# Glycerophosphocholine (entries 1 to 208 of 625)

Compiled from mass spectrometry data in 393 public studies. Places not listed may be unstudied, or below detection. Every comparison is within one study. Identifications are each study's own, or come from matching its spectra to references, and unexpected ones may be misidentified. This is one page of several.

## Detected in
* blood plasma (Homo sapiens)  32 studies
* blood serum (Mus musculus)  20 studies
* liver (Mus musculus)  18 studies
* blood plasma (Mus musculus)  17 studies
* feces (Mus musculus)  15 studies
* feces (Homo sapiens)  11 studies
* blood serum (Homo sapiens)  10 studies
* heart (Mus musculus)  9 studies
* lung (Mus musculus)  8 studies
* kidney (Mus musculus)  8 studies
* cecal contents (Mus musculus)  8 studies
* K562 cells (Homo sapiens)  6 studies
* brain (Mus musculus)  5 studies
* gastrocnemius muscle (Mus musculus)  5 studies
* breast milk (Homo sapiens)  4 studies
* blood (Homo sapiens)  4 studies
* urine (Homo sapiens)  4 studies
* bone marrow-derived macrophages (Mus musculus)  4 studies
* cerebrospinal fluid (Mus musculus)  4 studies
* blood plasma (Rattus norvegicus)  4 studies
* A549 cells (Homo sapiens)  3 studies
* red blood cells (Homo sapiens)  3 studies
* liver (Homo sapiens)  3 studies
* cultured cells (Komagataella phaffii)  3 studies
* small intestine (Mus musculus)  3 studies
* esophagus (Mus musculus)  3 studies
* small intestine contents (Mus musculus)  3 studies
* cecum (Mus musculus)  3 studies
* CD8+ T cells (Mus musculus)  3 studies
* cultured cells (Saccharomyces cerevisiae)  3 studies
* feces (microbial community with Homo sapiens)  3 studies
* whole plant (Arabidopsis thaliana)  2 studies
* skeletal muscle (Bos taurus)  2 studies
* larva (Danio rerio)  2 studies
* breast cancer cell lines (Homo sapiens)  2 studies
* kidney cancer cell lines (Homo sapiens)  2 studies
* liver cancer cell lines (Homo sapiens)  2 studies
* prostate cancer cell lines (Homo sapiens)  2 studies
* milk (Homo sapiens)  2 studies
* cerebrospinal fluid (Homo sapiens)  2 studies
* HEK293 cells (Homo sapiens)  2 studies
* beer (Hordeum vulgare)  2 studies
* blood (Mus musculus)  2 studies
* placenta (Mus musculus)  2 studies
* CD4+ T cells (Mus musculus)  2 studies
* frontal cortex (Mus musculus)  2 studies
* seed (Papaver somniferum)  2 studies
* feces (Rattus norvegicus)  2 studies
* blood serum (Rattus norvegicus)  2 studies
* liver (Rattus norvegicus)  2 studies
* hippocampus (Rattus norvegicus)  2 studies
* right ventricle (Rattus norvegicus)  2 studies
* seawater (microbial community)  2 studies
* eggs (Aedes albopictus)  1 study
* edible part (Allium cepa)  1 study
* bulb (Allium sativum)  1 study
* edible part (Allium sativum)  1 study
* cultured cells (Ampelomyces sp.)  1 study
* whole animal (Aphaenogaster picea)  1 study
* seedling (Arabidopsis thaliana)  1 study
* cultured cells (Aspergillus section Flavi)  1 study
* gill (Bathymodiolus puteoserpentis)  1 study
* edible part (Beta vulgaris)  1 study
* yogurt drink (Bos taurus)  1 study
* chocolate milk (Bos taurus with Theobroma cacao)  1 study
* milk (Bos taurus)  1 study
* beef (Bos taurus)  1 study
* low-fat milk (Bos taurus)  1 study
* yogurt (Bos taurus)  1 study
* Brussels sprout (Brassica oleracea)  1 study
* whole animal (Caenorhabditis elegans)  1 study
* dark tea (Camellia sinensis)  1 study
* blood serum (Canis lupus familiaris)  1 study
* MDCK cells (Canis lupus familiaris)  1 study
* seed (Cannabis sativa)  1 study
* blood plasma (Capra hircus)  1 study
* milk (Capra hircus)  1 study
* feces (Ceratotherium simum simum)  1 study
* algal tissue (Chondrus crispus)  1 study
* edible part (Cicer arietinum)  1 study
* plant tissue (Clematis chinensis)  1 study
* fish muscle (Clupea harengus)  1 study
* fruit (Cormus domestica)  1 study
* mother bulb (Corydalis yanhusuo)  1 study
* son bulb (Corydalis yanhusuo)  1 study
* head (Drosophila melanogaster)  1 study
* cultured cells (Eggerthella lenta)  1 study
* fruit (Eriobotrya japonica)  1 study
* cultured cells (Escherichia coli)  1 study
* fruit (Fragaria x ananassa)  1 study
* edible part (Fragaria x ananassa)  1 study
* cultured cells (Fusobacterium nucleatum)  1 study
* egg yolk (Gallus gallus)  1 study
* plant tissue (Ginkgo biloba)  1 study
* seed (Glycine max)  1 study
* plant tissue (Glycine max)  1 study
* edible part (Glycine max)  1 study
* thallus (Gracilaria)  1 study
* cricket (Gryllidae)  1 study
* latex (Hevea brasiliensis)  1 study
* autonomic ganglia cancer cell lines (Homo sapiens)  1 study
* biliary tract cancer cell lines (Homo sapiens)  1 study
* bone cancer cell lines (Homo sapiens)  1 study
* central nervous system cancer cell lines (Homo sapiens)  1 study
* endometrium cancer cell lines (Homo sapiens)  1 study
* haematopoietic and lymphoid cancer cell lines (Homo sapiens)  1 study
* large intestine cancer cell lines (Homo sapiens)  1 study
* lung cancer cell lines (Homo sapiens)  1 study
* esophagus cancer cell lines (Homo sapiens)  1 study
* ovary cancer cell lines (Homo sapiens)  1 study
* pancreas cancer cell lines (Homo sapiens)  1 study
* pleura cancer cell lines (Homo sapiens)  1 study
* salivary gland cancer cell lines (Homo sapiens)  1 study
* skin cancer cell lines (Homo sapiens)  1 study
* soft tissue cancer cell lines (Homo sapiens)  1 study
* stomach cancer cell lines (Homo sapiens)  1 study
* thyroid cancer cells (Homo sapiens)  1 study
* upper aerodigestive tract cancer cell lines (Homo sapiens)  1 study
* urinary tract cancer cells (Homo sapiens)  1 study
* Huh7 cells (Homo sapiens)  1 study
* RKO cells (Homo sapiens)  1 study
* A549 cells (Homo sapiens with Rickettsia parkeri)  1 study
* PLC cells (Homo sapiens)  1 study
* sputum (Homo sapiens)  1 study
* SNU-668 cells (Homo sapiens)  1 study
* pancreas (Homo sapiens)  1 study
* scalp (Homo sapiens)  1 study
* keratinocytes (Homo sapiens)  1 study
* melanoma cells (Homo sapiens)  1 study
* BeWo cells (Homo sapiens)  1 study
* pluripotent stem cells (Homo sapiens)  1 study
* induced neurons (Homo sapiens)  1 study
* prostate (Homo sapiens)  1 study
* muscle (Homo sapiens)  1 study
* HT-29 cells (Homo sapiens)  1 study
* AML cell lines (Homo sapiens)  1 study
* B-cell ALL cell lines (Homo sapiens)  1 study
* B-cell lymphoma cell lines (Homo sapiens)  1 study
* CML cell lines (Homo sapiens)  1 study
* Ewing sarcoma cell lines (Homo sapiens)  1 study
* T-cell ALL cell lines (Homo sapiens)  1 study
* T-cell lymphoma cell lines (Homo sapiens)  1 study
* bile duct cancer cell lines (Homo sapiens)  1 study
* chondrosarcoma cell lines (Homo sapiens)  1 study
* colorectal cancer cell lines (Homo sapiens)  1 study
* endometrial cancer cell lines (Homo sapiens)  1 study
* esophageal cancer cell lines (Homo sapiens)  1 study
* giant cell tumor cells (Homo sapiens)  1 study
* glioma cells (Homo sapiens)  1 study
* other leukemia cell lines (Homo sapiens)  1 study
* NSCLC cell lines (Homo sapiens)  1 study
* small cell lung cancer cells (Homo sapiens)  1 study
* Burkitt lymphoma cell lines (Homo sapiens)  1 study
* diffuse large B-cell lymphoma cell lines (Homo sapiens)  1 study
* Hodgkin lymphoma cell lines (Homo sapiens)  1 study
* medulloblastoma cell lines (Homo sapiens)  1 study
* melanoma cell lines (Homo sapiens)  1 study
* mesothelioma cell lines (Homo sapiens)  1 study
* multiple myeloma cells (Homo sapiens)  1 study
* neuroblastoma cell lines (Homo sapiens)  1 study
* osteosarcoma cell lines (Homo sapiens)  1 study
* ovarian cancer cell lines (Homo sapiens)  1 study
* pancreatic cancer cell lines (Homo sapiens)  1 study
* blood serum (Homo sapiens with Plasmodium falciparum)  1 study
* fibroblasts (Homo sapiens)  1 study
* jejunum lumen (Homo sapiens)  1 study
* blood platelets (Homo sapiens)  1 study
* HK-2 cells (Homo sapiens)  1 study
* 786-O cells (Homo sapiens)  1 study
* 786-M1A cells (Homo sapiens)  1 study
* 786-M2A cells (Homo sapiens)  1 study
* HOG cells (Homo sapiens)  1 study
* BT-474 cells (Homo sapiens)  1 study
* saliva (Homo sapiens)  1 study
* neutrophils (Homo sapiens)  1 study
* thyroid (Homo sapiens)  1 study
* fallopian tube epithelial cells (Homo sapiens)  1 study
* ovarian cancer cells (Homo sapiens)  1 study
* UOK262 cells (Homo sapiens)  1 study
* left ventricle (Homo sapiens)  1 study
* prostate tumor xenograft (Homo sapiens with Mus musculus)  1 study
* colorectal cancer cells (Homo sapiens)  1 study
* esophagus (Homo sapiens)  1 study
* primary tumor (Homo sapiens)  1 study
* metastatic tumor (Homo sapiens)  1 study
* JHOC-5 cells (Homo sapiens)  1 study
* skin-derived cells (Homo sapiens)  1 study
* U2OS cells (Homo sapiens)  1 study
* pulmonary artery smooth muscle cells (Homo sapiens)  1 study
* lymphoblastoid cells (Homo sapiens)  1 study
* HT-1080 cells (Homo sapiens)  1 study
* lung tumor (Homo sapiens)  1 study
* T cells (Homo sapiens)  1 study
* MIA PaCa-2 cells (Homo sapiens)  1 study
* iPSC-derived microglia (Homo sapiens)  1 study
* CAR-T cells (Homo sapiens)  1 study
* SEM cells (Homo sapiens)  1 study
* vitreous humor (Homo sapiens)  1 study
* red blood cells (Homo sapiens with Babesia divergens)  1 study
* natural killer cells (Homo sapiens)  1 study
* IMR-90 cells (Homo sapiens)  1 study
* H1299 cells (Homo sapiens)  1 study
* A-498 cells (Homo sapiens)  1 study
* UMRC-2 cells (Homo sapiens)  1 study
* UMRC-6 cells (Homo sapiens)  1 study
* clear cell renal cell carcinoma (Homo sapiens)  1 study
* kidney (Homo sapiens)  1 study
* NALM-6 cells (Homo sapiens)  1 study